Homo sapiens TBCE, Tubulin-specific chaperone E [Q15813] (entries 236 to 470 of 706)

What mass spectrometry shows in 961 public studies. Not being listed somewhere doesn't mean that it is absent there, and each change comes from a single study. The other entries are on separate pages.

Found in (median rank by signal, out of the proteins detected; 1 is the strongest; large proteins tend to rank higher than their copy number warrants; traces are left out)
- Caki-1 cells	no. 1300 of 2800 (2 studies, 1100 to 1600)
- NCI-H929 cells	no. 2300 of 8500 (1 study)
- A431 cells	no. 2300 of 7900 (3 studies, 2000 to 4600)
- Hep3B2.1-7 cells	no. 2100 of 6600 (1 study)
- U-87 MG cells	no. 2200 of 7400 (3 studies, 1100 to 2400)
- MDA-MB-231 cells	no. 1800 of 5100 (25 studies, middle half 1300 to 2000)
- MV4-11 cells	no. 2100 of 6700 (5 studies, 1200 to 2200)
- BT-20 cells	no. 2000 of 6000 (2 studies, 1800 to 2200)
- HAP1 cells	no. 2200 of 7000 (12 studies, middle half 1500 to 2400)
- bladder cancer cell lines	no. 1800 of 4900 (1 study)
- MOLT-4 cells	no. 1900 of 5600 (2 studies, 1600 to 2200)
- skin fibroblasts	no. 1700 of 4300 (6 studies, 1200 to 2500)
- MDA-MB-468 cells	no. 1900 of 5600 (5 studies, 1000 to 2200)
- KBM-7 cells	no. 2200 of 7500 (1 study)
- tumor pericytes	no. 1900 of 5600 (1 study)
- blood platelets	no. 1600 of 3700 (2 studies, 1400 to 1800)
- U1 cells (Homo sapiens with Human immunodeficiency virus 1)	no. 2100 of 6400 (1 study)
- soleus muscle	no. 1800 of 4700 (2 studies, 1100 to 2400)
- NIH:OVCAR-3 cells	no. 1800 of 4900 (1 study)
- SCC13 cells	no. 1700 of 4400 (1 study)
- luminal progenitor cells	no. 2000 of 5800 (1 study)
- U251 cells	no. 2100 of 6600 (2 studies, 1800 to 2400)
- right ventricle myocardium	no. 1400 of 2600 (1 study)
- RKO cells	no. 2200 of 7000 (5 studies, 1900 to 3500)
- iPSC-derived dopaminergic neurons	no. 2500 of 8800 (1 study)
- midbrain organoids	no. 1700 of 4400 (2 studies, 1500 to 2000)
- MM.1S cells	no. 2000 of 5600 (8 studies, middle half 1700 to 2400)
- QBI-293 cells	no. 2200 of 7000 (1 study)
- NB4 cells	no. 1900 of 4900 (2 studies, 1800 to 2000)
- KURAMOCHI cells	no. 1900 of 5100 (1 study)
- SeAx cells	no. 1600 of 3500 (1 study)
- SU-DIPGXIII cells	no. 1400 of 2600 (1 study)
- Calu-3 cells (Homo sapiens with Severe acute respiratory syndrome coronavirus 2)	no. 2300 of 7400 (4 studies, 1800 to 3500)
- lymphoma cell lines	no. 2600 of 9100 (1 study)
- mobilized peripheral blood CD34+ cells	no. 2400 of 8300 (1 study)
- N/TERT keratinocytes	no. 1800 of 4700 (1 study)
- kidney cortex	no. 2100 of 6200 (1 study)
- HFFF2 cells	no. 2200 of 6700 (1 study)
- low-grade serous ovarian carcinoma cell lines	no. 2000 of 5500 (1 study)
- SNU-387 cells	no. 2200 of 6300 (2 studies, 860 to 3400)
- BJ-5ta cells	no. 2200 of 6400 (1 study)
- MCF-7 cells	no. 2100 of 6200 (22 studies, middle half 1900 to 2500)
- differentiated neural progenitor cells	no. 2100 of 5900 (1 study)
- Huh7 cells	no. 2300 of 7200 (9 studies, middle half 1600 to 2500)
- ChiPS4 cells	no. 1700 of 3900 (1 study)
- H1299 cells	no. 2300 of 7300 (3 studies, 1900 to 2400)
- NCI-H1975 cells	no. 2400 of 7900 (1 study)
- enteroids	no. 2200 of 6300 (1 study)
- HEL cells	no. 2000 of 5500 (1 study)
- cholangiocytes	no. 2400 of 7500 (1 study)
- HCC1937 cells	no. 1800 of 4100 (1 study)
- UPMM3 cells	no. 1600 of 3200 (1 study)
- placenta barrier model	no. 2300 of 7000 (1 study)
- MIA PaCa-2 cells	no. 2000 of 5200 (7 studies, 820 to 2800)
- UM-UC-3 cells	no. 1800 of 4100 (2 studies, 1500 to 2100)
- RPE1 cells	no. 1900 of 4600 (3 studies, 1800 to 2300)
- PL-21 cells	no. 2100 of 5700 (1 study)
- sperm	no. 1600 of 3300 (8 studies, middle half 1300 to 1900)
- NCI-H1650 cells	no. 1600 of 3300 (1 study)
- OVSAHO cells	no. 2000 of 5000 (1 study)
- iPSC-derived neurons	no. 2300 of 6900 (5 studies, 1100 to 3000)
- patient-derived tumoroids	no. 2300 of 6600 (1 study)
- ACHN cells	no. 1600 of 3400 (1 study)
- T cells	no. 1900 of 4800 (4 studies, 1500 to 2500)
- LNCaP-abl cells	no. 1200 of 1900 (1 study)
- skeletal muscle fibers	no. 1400 of 2400 (3 studies, 160 to 1700)
- iPSC-derived midbrain progenitor cells	no. 2300 of 6700 (1 study)
- H441 cells	no. 2500 of 7700 (2 studies, 2300 to 2700)
- HK-2 cells (Homo sapiens with Severe acute respiratory syndrome coronavirus 2)	no. 1900 of 4300 (1 study)
- dermal lymphatic endothelial cells	no. 1900 of 4600 (1 study)
- HT-29 cells	no. 2600 of 8300 (4 studies, 1100 to 3100)
- LNCaP cells	no. 2300 of 6300 (5 studies, 1300 to 3800)
- MKL-1 cells (Homo sapiens with Merkel cell polyomavirus)	no. 1800 of 3900 (1 study)
- iPSC-derived macrophages	no. 2400 of 7200 (2 studies)
- neural stem cells	no. 2600 of 8400 (2 studies, 1700 to 3500)
- platelets	no. 1700 of 3500 (4 studies, 600 to 2300)
- PANC-1 and stellate cell co-culture	no. 1300 of 2200 (1 study)
- ACH-3P cells	no. 1500 of 2600 (1 study)
- H4 cells	no. 2100 of 5100 (1 study)
- SW1463 cells	no. 2700 of 8600 (1 study)
- umbilical vein endothelial cells	no. 2200 of 5600 (4 studies, 1600 to 3400)
- NCI-H838 cells	no. 1600 of 3100 (1 study)
- fibroblasts	no. 2500 of 7500 (2 studies, 1600 to 3400)
- neural progenitor cells	no. 2300 of 6500 (4 studies, 1100 to 3600)
- endothelial cells	no. 1900 of 4300 (1 study)
- triple-negative breast cancer cells	no. 1400 of 2300 (1 study)
- stem cell-derived cardiomyocyte aggregates	no. 1800 of 4000 (1 study)
- MRC-5 cells	no. 2000 of 4700 (2 studies, 1600 to 2400)
- glioma stem cells	no. 2400 of 7000 (3 studies, 1900 to 2700)
- leukemic stem/progenitor cells	no. 2600 of 7800 (1 study)
- Huh-7 Lunet cells	no. 1500 of 2700 (1 study)
- Caco-2 cells	no. 2100 of 5200 (5 studies, 1800 to 3400)
- white matter	no. 2000 of 4700 (2 studies, 1800 to 2300)
- LS180 cells	no. 3100 of 11000 (1 study)
- myoblasts	no. 1700 of 3400 (1 study)
- pericytes	no. 2400 of 6500 (1 study)
- MRC-5 cells (Homo sapiens with Simian adenovirus Y25 with Severe acute respiratory syndrome coronavirus 2)	no. 2300 of 5900 (1 study)
- Huh7 cells (Homo sapiens with Severe acute respiratory syndrome coronavirus 2)	no. 2300 of 5900 (2 studies, 2200 to 2300)
- RD cells	no. 2600 of 7700 (2 studies, 2300 to 2900)
- iPSC-derived retinal pigment epithelium	no. 2600 of 7600 (1 study)
- iPSC-derived cortical neurons	no. 2200 of 5500 (2 studies, 1500 to 2900)
- heart left ventricle	no. 2400 of 6800 (2 studies, 1600 to 3300)
- MCF7-TR cells	no. 1700 of 3100 (1 study)
- ECRF24 cells	no. 1700 of 3300 (1 study)
- PeTa cells	no. 1800 of 3700 (1 study)
- NCH82 cells	no. 1500 of 2600 (1 study)
- BE(2)-C cells	no. 2200 of 5400 (2 studies, 1800 to 2600)
- Caco-2 cells (Homo sapiens with Severe acute respiratory syndrome coronavirus 2)	no. 2100 of 5100 (4 studies, 1800 to 3100)
- MD55A3 cells	no. 2700 of 7700 (1 study)
- HMC3 cells	no. 2700 of 8100 (2 studies, 970 to 4500)
- NBL-S cells	no. 1900 of 3900 (1 study)
- retinal pigment epithelium	no. 2600 of 7100 (1 study)
- myoblasts (Homo sapiens with Zika virus)	no. 1700 of 3300 (1 study)
- skin organoid epidermis	no. 2600 of 7100 (1 study)
- left ventricle myocardium	no. 1600 of 2700 (1 study)
- ES-2 cells	no. 2100 of 4800 (1 study)
- KARPAS-45 cells	no. 1800 of 3400 (1 study)
- cerebral cortex	no. 2300 of 5600 (3 studies, 1900 to 2300)
- ARPE-19 cells	no. 2500 of 6600 (2 studies, 2000 to 3000)
- WaGa cells (Homo sapiens with Merkel cell polyomavirus)	no. 2000 of 4200 (1 study)
- skeletal muscle myotubes	no. 1800 of 3400 (2 studies, 1200 to 2400)
- HCT116 cells	no. 2300 of 5700 (28 studies, middle half 1700 to 2800)
- telencephalic organoids	no. 2400 of 5900 (1 study)
- HPNE cells	no. 2200 of 4900 (1 study)
- HUVEC	no. 2500 of 6500 (5 studies, 2000 to 3400)
- BEAS-2B cells	no. 2200 of 5100 (2 studies, 1700 to 2800)
- SK-MEL-239 cells	no. 2100 of 4700 (1 study)
- DLD-1 cells	no. 2300 of 5600 (6 studies, 2000 to 3200)
- Caki-2 cells	no. 1800 of 3300 (1 study)
- CaOV3 cells	no. 2200 of 5000 (1 study)
- pancreatic duct-like organoids	no. 2200 of 5200 (2 studies, 1700 to 2800)
- bone marrow stromal stem cells	no. 1900 of 3700 (1 study)
- DKFZ-BT66 cells	no. 2400 of 5700 (1 study)
- pericytes (Homo sapiens with Human immunodeficiency virus 1 with Severe acute respiratory syndrome coronavirus 2)	no. 2500 of 6500 (1 study)
- HMy2.C1R cells	no. 2800 of 7700 (1 study)
- dental pulp stem cells	no. 2100 of 4400 (1 study)
- pancreatic tumor	no. 2800 of 7600 (1 study)
- KGN cells	no. 2000 of 4100 (3 studies, 1800 to 2400)
- gastric cancer cell lines	no. 2800 of 7500 (1 study)
- colon	no. 2100 of 4500 (2 studies, 2100 to 2200)
- diffuse intrinsic pontine glioma cells	no. 1800 of 3300 (1 study)
- brain endothelial cells	no. 2900 of 8500 (1 study)
- DU145 cells	no. 2500 of 6200 (2 studies, 2500 to 2600)
- SNU-C5 cells (Homo sapiens with Escherichia coli)	no. 3100 of 9100 (1 study)
- cardiac microtissues	no. 1700 of 2800 (1 study)
- lung tumor	no. 2200 of 4700 (3 studies, 2100 to 4100)
- THP-1 cells (Homo sapiens with Mycobacterium marinum)	no. 1800 of 3100 (1 study)
- CD34+ hematopoietic stem/progenitor cells	no. 2700 of 7000 (1 study)
- medulloblastoma	no. 2800 of 7700 (2 studies, 2200 to 3500)
- pericytes (Homo sapiens with Severe acute respiratory syndrome coronavirus 2)	no. 2600 of 6500 (1 study)
- HepAD38 cells	no. 2100 of 4400 (1 study)
- HepG2 cells	no. 2600 of 6700 (16 studies, middle half 1700 to 3000)
- acute myeloid leukemia cells	no. 2100 of 4300 (1 study)
- iPSC-derived cardiomyocyte differentiation culture	no. 2100 of 4400 (1 study)
- brain microvascular endothelial cells	no. 2300 of 4900 (5 studies, 2000 to 2500)
- cardiac organoids	no. 2300 of 5200 (2 studies, 2300 to 2400)
- MUTZ-3 cells	no. 2100 of 4200 (1 study)
- IMR-32 cells	no. 1800 of 3200 (1 study)
- SK-N-SH cells (Homo sapiens with Japanese encephalitis virus)	no. 1800 of 3200 (1 study)
- granulosa cells	no. 2200 of 4600 (3 studies, 1500 to 3600)
- iPSC-derived endothelial cells	no. 2700 of 6700 (1 study)
- cancer-associated fibroblasts	no. 2700 of 6700 (2 studies, 1400 to 3900)
- SK-N-BE(2)-C cells	no. 2200 of 4700 (1 study)
- cerebellum	no. 1900 of 3500 (2 studies, 1200 to 2600)
- VL-17A cells	no. 2600 of 6100 (1 study)
- BJ fibroblasts	no. 1600 of 2500 (1 study)
- lung	no. 2700 of 6700 (2 studies, 2200 to 3200)
- pluripotent stem cells	no. 2500 of 5600 (1 study)
- HT-1080 cells	no. 2300 of 5000 (5 studies, 2300 to 2800)
- 22Rv1 cells	no. 2400 of 5100 (8 studies, middle half 1200 to 3000)
- SK-N-SH cells	no. 1900 of 3300 (1 study)
- LUHMES cells	no. 2300 of 4700 (2 studies, 2200 to 2400)
- SW620 cells	no. 2700 of 6800 (3 studies, 1900 to 3800)
- C-28/I2 cells	no. 2000 of 3800 (1 study)
- liver spheroids	no. 2600 of 5900 (1 study)
- adrenal medulla	no. 1600 of 2400 (1 study)
- MDA-MB-415 cells	no. 2100 of 4000 (1 study)
- HFF-1 cells (Homo sapiens with Monkeypox virus)	no. 1800 of 3000 (1 study)
- LGG275 astrocytoma cells	no. 2400 of 5300 (1 study)
- kidney endothelial cells	no. 3100 of 8500 (1 study)
- C3A cells	no. 2000 of 3400 (1 study)
- CHLA-266 cells	no. 1800 of 2700 (1 study)
- HFF-1 cells	no. 2400 of 5400 (3 studies, 1800 to 3000)
- OKF6/TERT1 cells	no. 2200 of 4100 (1 study)
- lung endothelial cells	no. 3100 of 8500 (1 study)
- bone marrow mesenchymal progenitor cells	no. 2000 of 3500 (1 study)
- microglia	no. 2900 of 7200 (1 study)
- tumor	no. 2700 of 6200 (1 study)
- LOUCY cells	no. 2000 of 3600 (1 study)
- SK-N-SH cells (Homo sapiens with West Nile virus)	no. 1900 of 3200 (1 study)
- temporal cortex	no. 2500 of 5300 (1 study)
- H1944 cells	no. 1700 of 2700 (1 study)
- skin-derived mast cells	no. 2200 of 4100 (1 study)
- blood	no. 2000 of 3400 (1 study)
- ALL-SIL cells	no. 1900 of 3300 (1 study)
- neural stem cell spheroids	no. 1800 of 2600 (1 study)
- podocytes	no. 1800 of 2900 (1 study)
- SNU-C5 cells	no. 3000 of 8000 (1 study)
- colon organoids	no. 2500 of 5400 (2 studies, 2100 to 2900)
- SK-OV-3 cells	no. 2400 of 4800 (3 studies, 2200 to 2400)
- HD-MB03 cells	no. 2300 of 4300 (2 studies, 2000 to 2500)
- premotor cortex	no. 2100 of 3700 (1 study)
- Merkel cell carcinoma xenograft tumor (Homo sapiens with Mus musculus)	no. 3600 of 11000 (1 study)
- BT40 cells	no. 2300 of 4600 (1 study)
- OCI cells	no. 1800 of 2900 (1 study)
- iPSC-derived astrocytes	no. 2900 of 6900 (3 studies, 2700 to 3200)
- EGI-1 cells	no. 2600 of 5800 (1 study)
- PC-3 cells	no. 2800 of 6400 (9 studies, middle half 2400 to 3400)
- aortic endothelial cells	no. 3200 of 8600 (1 study)
- iPSC-derived cardiomyocytes	no. 2700 of 6200 (5 studies, 1300 to 3100)
- urothelial tumor cells	no. 2100 of 3700 (1 study)
- frontal cortex	no. 2200 of 4100 (3 studies, 1700 to 2500)
- A431/CCKBR cells	no. 2100 of 3500 (1 study)
- substantia nigra	no. 2500 of 5000 (2 studies, 1900 to 3000)
- KMS-34 cells	no. 2400 of 4700 (1 study)
- SiHa cells (Homo sapiens with Human papillomavirus type 16)	no. 2200 of 3900 (1 study)
- kidney	no. 2200 of 3900 (1 study)
- bronchial epithelial cells (Homo sapiens with Severe acute respiratory syndrome coronavirus 2)	no. 2600 of 5400 (1 study)
- synovial membrane	no. 2900 of 7000 (1 study)
- imBMEP-A cells	no. 2100 of 3500 (1 study)
- glioblastoma stem cells	no. 2100 of 3400 (1 study)
- MNT-1 cells	no. 2700 of 5800 (2 studies, 2000 to 3400)
- 451Lu cells	no. 2200 of 4000 (1 study)
- double-positive cells	no. 2700 of 5800 (1 study)
- adrenal gland	no. 3000 of 6900 (2 studies, 2000 to 3900)
- neuroepithelial stem cells	no. 2000 of 3200 (1 study)
- medulla oblongata	no. 1900 of 2900 (1 study)
- RPTEC/TERT1 cells	no. 2300 of 4000 (1 study)
- coronary artery smooth muscle cells	no. 2100 of 3600 (2 studies, 2100 to 2200)
- cardiac endothelial cells	no. 3300 of 8400 (1 study)
- esophagus	no. 2800 of 6000 (1 study)
- prostate cancer cells	no. 3600 of 9600 (1 study)
- MO3.13 cells	no. 2000 of 3200 (1 study)
- myotubes	no. 2500 of 4800 (1 study)
- T2 cells	no. 2500 of 4700 (1 study)